Oryza sativa Os09g0280300 Os09g0280300 protein

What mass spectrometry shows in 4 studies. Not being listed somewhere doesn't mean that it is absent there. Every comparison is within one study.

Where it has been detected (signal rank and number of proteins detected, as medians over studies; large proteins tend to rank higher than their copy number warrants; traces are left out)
seed: rank 1700 of 6000 (1 study)
shoot: rank 2200 of 4300 (1 study)
shoot (Oryza sativa with Rhizoctonia solani): rank 2200 of 4300 (1 study)
leaf: rank 3000 of 7800 (3 studies, 1200 to 3200)